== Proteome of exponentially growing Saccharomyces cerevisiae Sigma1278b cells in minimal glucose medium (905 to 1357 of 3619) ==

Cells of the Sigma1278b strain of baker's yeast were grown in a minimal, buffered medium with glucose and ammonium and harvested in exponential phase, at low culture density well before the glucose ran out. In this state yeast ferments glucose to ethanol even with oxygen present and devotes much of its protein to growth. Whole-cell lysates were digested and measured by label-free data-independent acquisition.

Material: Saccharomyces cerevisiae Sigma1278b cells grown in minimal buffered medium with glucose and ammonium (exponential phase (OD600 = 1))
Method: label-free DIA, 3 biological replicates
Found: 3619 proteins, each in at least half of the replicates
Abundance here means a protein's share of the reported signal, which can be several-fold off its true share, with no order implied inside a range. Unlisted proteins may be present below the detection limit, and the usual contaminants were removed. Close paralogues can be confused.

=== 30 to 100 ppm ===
AAP1, Alanine/arginine aminopeptidase [P37898]
ABF1, ARS-binding factor 1 [P14164]
ABP140, tRNA(Thr) (cytosine(32)-N(3))-methyltransferase [Q08641]
ACH1, Acetyl-CoA hydrolase [P32316]
ACL4, Assembly chaperone of RPL4 [Q03771]
ADH2, Alcohol dehydrogenase 2 [P00331]
AIM17, Probable oxidoreductase AIM17 [P23180]
AIM21, Altered inheritance of mitochondria protein 21 [P40563]
AIM9, Altered inheritance of mitochondria protein 9, mitochondrial [P40053]
ALB1, Ribosome biogenesis protein ALB1 [P47019]
ALD2/ALD3, Aldehyde dehydrogenase [NAD(P)+] 1 [P47771]
ALD3, Aldehyde dehydrogenase [NAD(P)+] 2 [P54114]
ALT1, Alanine aminotransferase, mitochondrial [P52893]
APD1, Actin patches distal protein 1 [P38281]
APN1, Apurinic-apyrimidinic endonuclease 1 [P22936]
APT2, Adenine phosphoribosyltransferase 2 [P36973]
ARC18, Actin-related protein 2/3 complex subunit 3 [Q05933]
ARC35, Actin-related protein 2/3 complex subunit 2 [P53731]
ARC40, Actin-related protein 2/3 complex subunit 1 [P38328]
ARH1, Probable NADPH:adrenodoxin oxidoreductase, mitochondrial [P48360]
ARP2, Actin-related protein 2 [P32381]
ARP3, Actin-related protein 3 [P47117]
ARP4, Actin-related protein 4 [P80428]
ASF1, Histone chaperone ASF1 [P32447]
ASP1, L-asparaginase 1 [P38986]
ATP11, Protein ATP11, mitochondrial [P32453]
ATP18, ATP synthase subunit J, mitochondrial [P81450]
ATP19, ATP synthase subunit K, mitochondrial [P81451]
ATP4, ATP synthase subunit 4, mitochondrial [P05626]
AVL9, Late secretory pathway protein AVL9 [Q12500]
BCY1, cAMP-dependent protein kinase regulatory subunit [P07278]
BFR2, Protein BFR2 [Q06631]
BIK1, Nuclear fusion protein BIK1 [P11709]
BIM1, Protein BIM1 [P40013]
BIO2, Biotin synthase, mitochondrial [P32451]
BLM10, Proteasome activator BLM10 [P43583]
BNA5, Kynureninase [Q05979]
BNI5, Bud neck protein 5 [P53890]
BPL1, Biotin--protein ligase [P48445]
BUD17, Putative pyridoxal kinase BUD17 [P53727]
BUD20, Bud site selection protein 20 [Q08004]
BUG1, Binder of USO1 and GRH1 protein 1 [Q12191]
BUR6, Negative cofactor 2 complex subunit alpha [P40096]
CAF16, CCR4-associated factor 16 [P43569]
CAK1, Serine/threonine-protein kinase CAK1 [P43568]
CAR1, Arginase [P00812]
CAT5, 5-demethoxyubiquinone hydroxylase, mitochondrial [P41735]
CBF1, Centromere-binding protein 1 [P17106]
CBP6, Cytochrome B pre-mRNA-processing protein 6 [P07253]
CBR1, NADH-cytochrome b5 reductase 1 [P38626]
CCP1, Cytochrome c peroxidase, mitochondrial [P00431]
CCW14, Covalently-linked cell wall protein 14 [O13547]
CDC10, Cell division control protein 10 [P25342]
CDC12, Cell division control protein 12 [P32468]
CDC24, Cell division control protein 24 [P11433]
CDC31, Cell division control protein 31 [P06704]
CDC34, Ubiquitin-conjugating enzyme E2-34 kDa [P14682]
CDC50, Phospholipid-transporting ATPase accessory subunit CDC50 [P25656]
CDC8, Thymidylate kinase [P00572]
CDC9, DNA ligase 1 [P04819]
CEG1, mRNA-capping enzyme subunit alpha [Q01159]
CGI121, EKC/KEOPS complex subunit CGI121 [Q03705]
CHS5, Chitin biosynthesis protein CHS5 [Q12114]
CIC1, Proteasome-interacting protein CIC1 [P38779]
CIT2, Citrate synthase, peroxisomal [P08679]
CKI1, Choline kinase [P20485]
CKS1, Cyclin-dependent kinases regulatory subunit [P20486]
CMP2, Serine/threonine-protein phosphatase 2B catalytic subunit A2 [P14747]
CMS1, Protein CMS1 [Q07897]
CNS1, Hsp70/Hsp90 co-chaperone CNS1 [P33313]
COQ5, 2-methoxy-6-polyprenyl-1,4-benzoquinol methylase, mitochondrial [P49017]
CPR7, Peptidyl-prolyl cis-trans isomerase CYP7 [P47103]
CSE1, Importin alpha re-exporter [P33307]
CSR1, Phosphatidylinositol transfer protein CSR1 [Q06705]
CUE1, Coupling of ubiquitin conjugation to ER degradation protein 1 [P38428]
CWC2, Pre-mRNA-splicing factor CWC2 [Q12046]
CWH41, Mannosyl-oligosaccharide glucosidase [P53008]
CYB2, L-lactate dehydrogenase (cytochrome) [P00175]
CYC3, Holocytochrome-c synthase [P06182]
CYM1, Presequence protease, mitochondrial [P32898]
DAL1, Allantoinase [P32375]
DAS2, Putative uridine kinase DAS2 [Q12084]
DBR1, Lariat debranching enzyme [P24309]
DDI1, DNA damage-inducible protein 1 [P40087]
DFR1, Dihydrofolate reductase [P07807]
DHH1, ATP-dependent RNA helicase DHH1 [P39517]
DID4, DOA4-independent degradation protein 4 [P36108]
DIM1, Dimethyladenosine transferase [P41819]
DLD1, D-lactate dehydrogenase [cytochrome] 1, mitochondrial [P32891]
DOA1, Protein DOA1 [P36037]
DOS2, Protein DOS2 [P54858]
DPB4, DNA polymerase epsilon subunit D [Q04603]
DPM1, Dolichol-phosphate mannosyltransferase [P14020]
DRE2, Fe-S cluster assembly protein DRE2 [P36152]
DUS1, tRNA-dihydrouridine(16/17) synthase [NAD(P)(+)] [P53759]
DYN2, Dynein light chain 1, cytoplasmic [Q02647]
EAP1, Protein EAP1 [P36041]
ECI1, 3,2-trans-enoyl-CoA isomerase [Q05871]
EDE1, EH domain-containing and endocytosis protein 1 [P34216]
EFG1, rRNA-processing protein EFG1 [Q3E705]
EIS1, Eisosome protein 1 [Q05050]
EKI1, Ethanolamine kinase [Q03764]
ELP2, Elongator complex protein 2 [P42935]
EMC1, ER membrane protein complex subunit 1 [P25574]
EMP70, Transmembrane 9 superfamily member 1 [P32802]
EMW1, Essential for maintenance of the cell wall protein 1 [P42842]
END3, Actin cytoskeleton-regulatory complex protein END3 [P39013]
ENT3, Epsin-3 [P47160]
ENT5, Epsin-5 [Q03769]
ERP1, Protein ERP1 [Q05359]
ERV1, Mitochondrial FAD-linked sulfhydryl oxidase ERV1 [P27882]
ERV2, FAD-linked sulfhydryl oxidase ERV2 [Q12284]
ESF2, Pre-rRNA-processing protein ESF2 [P53743]
ETR1, Enoyl-[acyl-carrier-protein] reductase, mitochondrial [P38071]
EXG2, Glucan 1,3-beta-glucosidase 2 [P52911]
FDC1, Ferulic acid decarboxylase 1 [Q03034]
FMC1, ATP synthase assembly factor FMC1, mitochondrial [P40491]
FMP23, Protein FMP23, mitochondrial [P38231]
FOX2, Peroxisomal hydratase-dehydrogenase-epimerase [Q02207]
GAR1, H/ACA ribonucleoprotein complex subunit GAR1 [P28007]
GBP2, Serine/arginine (SR)-type shuttling mRNA binding protein GBP2 [P25555]
GCG1, Glutathione-specific gamma-glutamylcyclotransferase [P32656]
GET4, Golgi to ER traffic protein 4 [Q12125]
GFA1, Glutamine--fructose-6-phosphate aminotransferase [isomerizing] [P14742]
GGC1, Mitochondrial GTP/GDP carrier protein 1 [P38988]
GIR2, Protein GIR2 [Q03768]
GLO1, Glyoxalase I [P50107]
GLO4, Hydroxyacylglutathione hydrolase, mitochondrial [Q12320]
GPM3, Phosphoglycerate mutase 3 [Q12326]
GPN2, GPN-loop GTPase 2 [Q08726]
GRX2, Glutaredoxin-2 [P17695]
GRX8, Glutaredoxin-8 [Q05926]
GTS1, Protein GTS1 [P40956]
GTT1, Glutathione S-transferase 1 [P40582]
GUT1, Glycerol kinase [P32190]
HBS1, Elongation factor 1 alpha-like protein [P32769]
HEK2, Heterogeneous nuclear rnp K-like protein 2 [P38199]
HEM12, Uroporphyrinogen decarboxylase [P32347]
HEM15, Ferrochelatase, mitochondrial [P16622]
HFA1/ACC1, Acetyl-CoA carboxylase, mitochondrial [P32874]
HFM1, ATP-dependent DNA helicase MER3 [P51979]
HHO1, Histone H1 [P53551]
HIS2, Histidinol-phosphatase [P38635]
HMG1, 3-hydroxy-3-methylglutaryl-coenzyme A reductase 1 [P12683]
HMT1, Protein arginine N-methyltransferase 1 [P38074]
HOS2, Probable histone deacetylase HOS2 [P53096]
HPM1, Histidine protein methyltransferase 1 [P40481]
HSP104, Heat shock protein 104 [P31539]
HSP31, Glutathione-independent glyoxalase HSP31 [Q04432]
HSP78, Heat shock protein 78, mitochondrial [P33416]
HTB2, Histone H2B.2 [P02294]
HXK1, Hexokinase-1 [P04806]
IAH1, Isoamyl acetate-hydrolyzing esterase [P41734]
IMG2, Large ribosomal subunit protein mL49 [P25642]
IMP4, U3 small nucleolar ribonucleoprotein protein IMP4 [P53941]
INM2, Inositol monophosphatase 2 [Q05533]
INN1, Ingression protein 1 [P53901]
INO1, Inositol-3-phosphate synthase [P11986]
IRC24, Benzil reductase ((S)-benzoin forming) IRC24 [P40580]
KAE1, tRNA N6-adenosine threonylcarbamoyltransferase [P36132]
KEL1, Kelch repeat-containing protein 1 [P38853]
KEL3, Kelch repeat-containing protein 3 [Q08979]
KGD1, 2-oxoglutarate dehydrogenase, mitochondrial [P20967]
KRE6, Beta-glucan synthesis-associated protein KRE6 [P32486]
KTI12, Protein KTI12 [P34253]
LCL2, Long chronological lifespan protein 2 [Q08045]
LCP5, U3 small nucleolar ribonucleoprotein protein LCP5 [P40079]
LSB1, LAS seventeen-binding protein 1 [P53281]
LSB5, LAS seventeen-binding protein 5 [P25369]
LSC2, Succinate--CoA ligase [ADP-forming] subunit beta, mitochondrial [P53312]
LSM12, Protein LSM12 [P38828]
LSM6, LSM complex subunit LSM6 [Q06406]
LSO2, Protein LSO2 [Q3E772]
LTV1, Protein LTV1 [P34078]
MAK16, Protein MAK16 [P10962]
MAK3, N-alpha-acetyltransferase 30 [Q03503]
MAP2, Methionine aminopeptidase 2 [P38174]
MAS1, Mitochondrial-processing peptidase subunit beta [P10507]
MBR1, Mitochondrial biogenesis regulation protein 1 [P23493]
MCT1, Malonyl CoA-acyl carrier protein transacylase, mitochondrial [Q12283]
MDE1, Methylthioribulose-1-phosphate dehydratase [P47095]
MDG1, Signal transduction protein MDG1 [P53885]
MDJ1, DnaJ homolog 1, mitochondrial [P35191]
MDM38, Mitochondrial distribution and morphology protein 38 [Q08179]
MDY2, Ubiquitin-like protein MDY2 [Q12285]
MED4, Mediator of RNA polymerase II transcription subunit 4 [Q12343]
MEF1, Elongation factor G, mitochondrial [P25039]
MET1, Uroporphyrinogen-III C-methyltransferase [P36150]
MET2, Homoserine O-acetyltransferase [P08465]
MET8, Siroheme biosynthesis protein MET8 [P15807]
MGM101, Mitochondrial genome maintenance protein MGM101 [P32787]
MIC19, MICOS complex subunit MIC19 [P43594]
MIR1, Mitochondrial phosphate carrier protein [P23641]
MIX17, Mitochondrial intermembrane space cysteine motif-containing protein MIX17 [Q03667]
MIX23, Mitochondrial intermembrane space cysteine motif-containing protein MIX23 [P38162]
MKC7, Aspartic proteinase MKC7 [P53379]
MKT1, Post-transcriptional regulator MKT1 [P40850]
MLS1, Malate synthase 1 [P30952]
MMS2, Ubiquitin-conjugating enzyme variant MMS2 [P53152]
MOG1, Nuclear import protein MOG1 [P47123]
MPD2, Protein disulfide isomerase MPD2 [Q99316]
MPP10, U3 small nucleolar RNA-associated protein MPP10 [P47083]
MRD1, Multiple RNA-binding domain-containing protein 1 [Q06106]
MRP7, Large ribosomal subunit protein bL27m [P12687]
MRPL19, Large ribosomal subunit protein uL11m [P53875]
MRS6, Rab proteins geranylgeranyltransferase component A [P32864]
MSC3, Meiotic sister-chromatid recombination protein 3 [Q05812]
MSC7, Putative aldehyde dehydrogenase-like protein YHR039C [P38694]
MTR2, mRNA transport regulator MTR2 [P34232]
NAB3, Nuclear polyadenylated RNA-binding protein 3 [P38996]
NAM7, ATP-dependent helicase NAM7 [P30771]
NAT5, N-alpha-acetyltransferase NAT5 [Q08689]
NBP2, NAP1-binding protein 2 [Q12163]
NBR9, Endonuclease NBR9 [Q08954]
NCB2, Negative cofactor 2 complex subunit beta [Q92317]
NCP1, NADPH--cytochrome P450 reductase [P16603]
NEW1, [NU+] prion formation protein 1 [Q08972]
NHP2, H/ACA ribonucleoprotein complex subunit NHP2 [P32495]
NIP1, Eukaryotic translation initiation factor 3 subunit C [P32497]
NMA111, Pro-apoptotic serine protease NMA111 [P53920]
NMD5, Nonsense-mediated mRNA decay protein 5 [P46970]
NNF1, Kinetochore-associated protein NNF1 [P47149]
NNT1, Protein N-terminal and lysine N-methyltransferase EFM7 [Q05874]
NOP13, Nucleolar protein 13 [P53883]
NOP2, 25S rRNA (cytosine(2870)-C(5))-methyltransferase [P40991]
NOP58, Nucleolar protein 58 [Q12499]
NOP7, Pescadillo homolog [P53261]
NOP9, Nucleolar protein 9 [P47077]
NPY1, NAD-capped RNA hydrolase NPY1 [P53164]
NQM1, Transaldolase NQM1 [P53228]
NRK1, Nicotinamide riboside kinase [P53915]
NUG1, Nuclear GTP-binding protein NUG1 [P40010]
NUM1, Nuclear migration protein NUM1 [Q00402]
NUP57, Nucleoporin NUP57 [P48837]
OLE1, Acyl-CoA desaturase 1 [P21147]
OSH7, Oxysterol-binding protein homolog 7 [P38755]
PAF1, RNA polymerase II-associated protein 1 [P38351]
PAM16, Mitochondrial import inner membrane translocase subunit TIM16 [P42949]
PAN1, Actin cytoskeleton-regulatory complex protein PAN1 [P32521]
PAP1, Poly(A) polymerase [P29468]
PBA1, Proteasome chaperone 1 [Q05778]
PBP1, PAB1-binding protein 1 [P53297]
PCK1, Phosphoenolpyruvate carboxykinase (ATP) [P10963]
PDR16, Phosphatidylinositol transfer protein PDR16 [P53860]
PDX1, Pyruvate dehydrogenase complex protein X component, mitochondrial [P16451]
PET117, Protein PET117, mitochondrial [Q02771]
PET191, Mitochondrial protein PET191 [Q02772]
PEX14, Peroxisomal membrane protein PEX14 [P53112]
PEX19, Peroxisomal membrane protein import receptor PEX19 [Q07418]
PFD1, Prefoldin subunit 1 [P46988]
PGA2, Processing of GAS1 and ALP protein 2 [P53903]
PGA3, Plasma membrane-associated coenzyme Q6 reductase PGA3 [Q12746]
PKH2, Serine/threonine-protein kinase PKH2 [Q12236]
PLP2, Phosducin-like protein 2 [Q12017]
PNC1, Nicotinamidase [P53184]
PNO1, Pre-rRNA-processing protein PNO1 [Q99216]
PNP1, Purine nucleoside phosphorylase [Q05788]
POA1, ADP-ribose 1''-phosphate phosphatase [P38218]
PPA2, Inorganic pyrophosphatase, mitochondrial [P28239]
PRE4, Proteasome subunit beta type-7 [P30657]
PRP43, Pre-mRNA-splicing factor ATP-dependent RNA helicase PRP43 [P53131]
PRS5, Ribose-phosphate pyrophosphokinase 5 [Q12265]
PTC1, Protein phosphatase 2C homolog 1 [P35182]
PTC3, Protein phosphatase 2C homolog 3 [P34221]
PTC7, Protein phosphatase 2C homolog 7, mitochondrial [P38797]
PTK2, Serine/threonine-protein kinase PTK2/STK2 [P47116]
PUF6, Pumilio homology domain family member 6 [Q04373]
PUP3, Proteasome subunit beta type-3 [P25451]
PUS1, tRNA pseudouridine synthase 1 [Q12211]
PUS4, tRNA pseudouridine synthase 4 [P48567]
PUT1, Proline dehydrogenase, mitochondrial [P09368]
PUT2, Delta-1-pyrroline-5-carboxylate dehydrogenase, mitochondrial [P07275]
QRI7, tRNA N6-adenosine threonylcarbamoyltransferase, mitochondrial [P43122]
RAP1, DNA-binding protein RAP1 [P11938]
RBA50, RNA polymerase II-associated protein RBA50 [Q04418]
RBG1, Ribosome-interacting GTPase 1 [P39729]
RBG2, Ribosome-interacting GTPase 2 [P53295]
RCN2, Regulator of calcineurin 2 [Q12044]
RET2, Coatomer subunit delta [P43621]
REX2, Oligoribonuclease, mitochondrial [P54964]
RFA3, Replication factor A protein 3 [P26755]
RFC3, Replication factor C subunit 3 [P38629]
RHO5, GTP-binding protein RHO5 [P53879]
RIB7, 2,5-diamino-6-ribosylamino-4(3H)-pyrimidinone 5'-phosphate reductase [P33312]
RKM4, Ribosomal lysine N-methyltransferase 4 [Q12504]
RLP24, Ribosome biogenesis protein RLP24 [Q07915]
RMT2, Protein arginine N-methyltransferase 2 [Q03305]
RNQ1, [PIN+] prion protein RNQ1 [P25367]
RPA14, DNA-directed RNA polymerase I subunit RPA14 [P50106]
RPA190, DNA-directed RNA polymerase I subunit RPA190 [P10964]
RPA49, DNA-directed RNA polymerase I subunit RPA49 [Q01080]
RPB10, DNA-directed RNA polymerases I, II, and III subunit RPABC5 [P22139]
RPB11, DNA-directed RNA polymerase II subunit RPB11 [P38902]
RPB2, DNA-directed RNA polymerase II subunit RPB2 [P08518]
RPB5, DNA-directed RNA polymerases I, II, and III subunit RPABC1 [P20434]
RPB7, DNA-directed RNA polymerase II subunit RPB7 [P34087]
RPC37, DNA-directed RNA polymerase III subunit RPC5 [P36121]
RPF2, Ribosome biogenesis protein RPF2 [P36160]
RPG1, Eukaryotic translation initiation factor 3 subunit A [P38249]
RPH1, DNA damage-responsive transcriptional repressor RPH1 [P39956]
RPN1, 26S proteasome regulatory subunit RPN1 [P38764]
RPN2, 26S proteasome regulatory subunit RPN2 [P32565]
RPS30A/RPS30B, Small ribosomal subunit protein eS30A [P0CX33]
RRP15, Ribosomal RNA-processing protein 15 [Q06511]
RRP3, ATP-dependent rRNA helicase RRP3 [P38712]
RRS1, Regulator of ribosome biosynthesis [Q08746]
RSA3, Ribosome assembly protein 3 [Q05942]
RSA4, Ribosome assembly protein 4 [P25382]
RSC6, Chromatin structure-remodeling complex protein RSC6 [P25632]
RSC8, Chromatin structure-remodeling complex protein RSC8 [P43609]
RSM24, Small ribosomal subunit protein mS35 [Q03976]
RSM7, Small ribosomal subunit protein uS7m [P47150]
RSP5, E3 ubiquitin-protein ligase RSP5 [P39940]
RSR1, Ras-related protein RSR1 [P13856]
RTC3, Restriction of telomere capping protein 3 [P38804]
RTK1, Probable serine/threonine-protein kinase RTK1 [Q12100]
RTT102, Regulator of Ty1 transposition protein 102 [P53330]
SCJ1, DnaJ-related protein SCJ1 [P25303]
SCP1, Transgelin [Q08873]
SCW10, Probable family 17 glucosidase SCW10 [Q04951]
SDC1, COMPASS component SDC1 [Q03323]
SDH1, Succinate dehydrogenase [ubiquinone] flavoprotein subunit, mitochondrial [Q00711]
SDH2, Succinate dehydrogenase [ubiquinone] iron-sulfur subunit, mitochondrial [P21801]
SDH7, Succinate dehydrogenase assembly factor 3, mitochondrial [Q04401]
SDO1, Ribosome maturation protein SDO1 [Q07953]
SDS22, Protein phosphatase 1 regulatory subunit SDS22 [P36047]
SDS23, Protein SDS23 [P53172]
SEC16, COPII coat assembly protein SEC16 [P48415]
SEC23, Protein transport protein SEC23 [P15303]
SEC24, Protein transport protein SEC24 [P40482]
SEC26, Coatomer subunit beta [P41810]
SEC31, Protein transport protein SEC31 [P38968]
SEC65, Signal recognition particle subunit SEC65 [P29478]
SEC72, Translocation protein SEC72 [P39742]
SEH1, Nucleoporin SEH1 [P53011]
SHS1, Seventh homolog of septin 1 [Q07657]
SIP5, Protein SIP5 [P40210]
SLX9, Ribosome biogenesis protein SLX9 [P53251]
SMD2, Small nuclear ribonucleoprotein Sm D2 [Q06217]
SMI1, Cell wall assembly regulator SMI1 [P32566]
SMM1, tRNA-dihydrouridine(20) synthase [NAD(P)+] [P53720]
SNU114, Pre-mRNA-splicing factor SNU114 [P36048]
SNX3, Sorting nexin-3 [Q08826]
SNZ1, Pyridoxal 5'-phosphate synthase subunit SNZ1 [Q03148]
SOF1, Protein SOF1 [P33750]
SOL1, 6-phosphogluconolactonase-like protein 1 [P50278]
SPC110, Spindle pole body component 110 [P32380]
SPE2, S-adenosylmethionine decarboxylase proenzyme [P21182]
SPE4, Spermine synthase SPE4 [Q12455]
SPN1, Transcription factor SPN1 [Q06505]
SPT16, FACT complex subunit SPT16 [P32558]
SPT5, Transcription elongation factor SPT5 [P27692]
SQT1, Ribosome assembly protein SQT1 [P35184]
SRO9, RNA-binding protein SRO9 [P25567]
SRP101, Signal recognition particle receptor subunit alpha homolog [P32916]
SRV2, Adenylyl cyclase-associated protein [P17555]
SRY1, L-threo-3-hydroxyaspartate ammonia-lyase [P36007]
SSD1, Protein SSD1 [P24276]
STE23, A-factor-processing enzyme [Q06010]
STO1, Nuclear cap-binding protein complex subunit 1 [P34160]
STT3, Dolichyl-diphosphooligosaccharide--protein glycosyltransferase subunit STT3 [P39007]
STU2, Protein STU2 [P46675]
SUA5, Threonylcarbamoyl-AMP synthase [P32579]
SUB1, RNA polymerase II transcriptional coactivator SUB1 [P54000]
SUR7, Protein SUR7 [P54003]
SWD2, COMPASS component SWD2 [P36104]
SXM1, Importin beta SMX1 [Q04175]
TAE1, Alpha N-terminal protein methyltransferase 1 [P38340]
TAF12, SAGA complex/transcription factor TFIID complex subunit TAF12 [Q03761]
TAF14, Transcription initiation factor TFIID subunit 14 [P35189]
TDA3, Putative oxidoreductase TDA3 [P38758]
TFC7, Transcription factor tau 55 kDa subunit [Q12415]
TFS1, Carboxypeptidase Y inhibitor [P14306]
THP2, THO complex subunit THP2 [O13539]
TIM10, Mitochondrial import inner membrane translocase subunit TIM10 [P87108]
TIM23, Mitochondrial import inner membrane translocase subunit TIM23 [P32897]
TIM44, Mitochondrial import inner membrane translocase subunit TIM44 [Q01852]
TMA46, Translation machinery-associated protein 46 [Q12000]
TOA2, Transcription initiation factor IIA subunit 2 [P32774]
TOH1, Probable circularly permuted 1,3-beta-glucanase YJL171C [P46992]
TOM20, Mitochondrial import receptor subunit TOM20 [P35180]
TOP1, DNA topoisomerase 1 [P04786]
TPS1, Alpha,alpha-trehalose-phosphate synthase [UDP-forming] 56 kDa subunit [Q00764]
TRM5, tRNA (guanine(37)-N(1))-methyltransferase [P38793]
TRM7, tRNA (cytidine(32)/guanosine(34)-2'-O)-methyltransferase [P38238]
TRM8, tRNA (guanine-N(7)-)-methyltransferase [Q12009]
TRM82, tRNA (guanine-N(7)-)-methyltransferase non-catalytic subunit TRM82 [Q03774]
TRM9, tRNA (carboxymethyluridine(34)-5-O)-methyltransferase [P49957]
TRP4, Anthranilate phosphoribosyltransferase [P07285]
TRX3, Thioredoxin-3, mitochondrial [P25372]
TSR4, 20S rRNA accumulation protein 4 [P25040]
TUM1, Thiosulfate sulfurtransferase TUM1 [Q08686]
TWF1, Twinfilin-1 [P53250]
UBP1, Ubiquitin carboxyl-terminal hydrolase 1 [P25037]
UBX4, UBX domain-containing protein 4 [P54730]
UFD1, Ubiquitin fusion degradation protein 1 [P53044]
UIP4, ULP1-interacting protein 4 [Q08926]
URA8, CTP synthase 2 [P38627]
URE2, Transcriptional regulator URE2 [P23202]
UTP14, U3 small nucleolar RNA-associated protein 14 [Q04500]
UTR4, Enolase-phosphatase E1 [P32626]
VMA22, Vacuolar ATPase assembly protein VMA22 [P38784]
VMA6, V-type proton ATPase subunit d [P32366]
VPH1, V-type proton ATPase subunit a, vacuolar isoform [P32563]
VPS21, Vacuolar protein sorting-associated protein 21 [P36017]
VPS24, Vacuolar protein-sorting-associated protein 24 [P36095]
VPS27, Vacuolar protein sorting-associated protein 27 [P40343]
VPS4, Vacuolar protein sorting-associated protein 4 [P52917]
VPS9, Vacuolar protein sorting-associated protein 9 [P54787]
VTC2, Vacuolar transporter chaperone complex subunit 2 [P43585]
VTI1, t-SNARE VTI1 [Q04338]
WTM2, Transcriptional modulator WTM2 [Q12206]
YBL055C, Deoxyribonuclease Tat-D [P34220]
YBR062C, Uncharacterized RING finger protein YBR062C [P38239]
YBR085C-A, Uncharacterized protein YBR085C-A [O43137]
YBR137W, UPF0303 protein YBR137W [P38276]
YBT1, ATP-dependent bile acid permease [P32386]
YCK2, Casein kinase I homolog 2 [P23292]
YCR087C-A, UPF0743 protein YCR087C-A [P37263]
YCR090C, UPF0587 protein YCR090C [P25654]
YDL124W, NADPH-dependent alpha-keto amide reductase [Q07551]
YDR239C, Uncharacterized protein YDR239C [Q03780]
YER010C, 4-hydroxy-4-methyl-2-oxoglutarate aldolase [P40011]
YFH1, Frataxin homolog, mitochondrial [Q07540]
YFR006W, Uncharacterized peptidase YFR006W [P43590]
YGR017W, Uncharacterized protein YGR017W [P53210]
YGR210C, Uncharacterized GTP-binding protein YGR210C [P42942]
YGR266W, Uncharacterized protein YGR266W [P53326]
YIL002W-A, Uncharacterized protein YIL002W-A [Q3E7Z5]
YIL165C, Putative nitrilase-like protein YIL165C [P40446]
YJL068C, S-formylglutathione hydrolase [P40363]
YKL069W, Free methionine-R-sulfoxide reductase [P36088]
YLR118C, Acyl-protein thioesterase 1 [Q12354]
YLR126C, Putative glutamine amidotransferase YLR126C [Q12288]
YLR225C, Uncharacterized SVF1-like protein YLR225C [Q05948]
YLR257W, Uncharacterized protein YLR257W [Q06146]
YLR407W, Uncharacterized protein YLR407W [Q06070]
YML082W, Putative cystathionine gamma-synthase YML082W [Q04533]
YML108W, Uncharacterized protein YML108W [Q03759]
YML6, Large ribosomal subunit protein uL4m [P51998]
YMR074C, Uncharacterized protein YMR074C [Q04773]
YMR295C, Uncharacterized protein YMR295C [Q03559]
YMR31, Alpha-ketoglutarate dehydrogenase subunit 4, mitochondrial [P19955]
YNL035C, Uncharacterized WD repeat-containing protein YNL035C [P53962]
YNL208W, Uncharacterized protein YNL208W [P40159]
YPI1, Type 1 phosphatases regulator YPI1 [P43587]
YPL150W, Putative serine/threonine-protein kinase YPL150W [Q12152]
YPR127W, Putative pyridoxal reductase [Q06494]
YPR172W, Pyridoxamine 5'-phosphate oxidase homolog [Q06608]
YPT32, GTP-binding protein YPT32/YPT11 [P51996]
YSA1, ADP-ribose pyrophosphatase [Q01976]
YSP3, Subtilisin-like protease 3 [P25036]
YTH1, mRNA 3'-end-processing protein YTH1 [Q06102]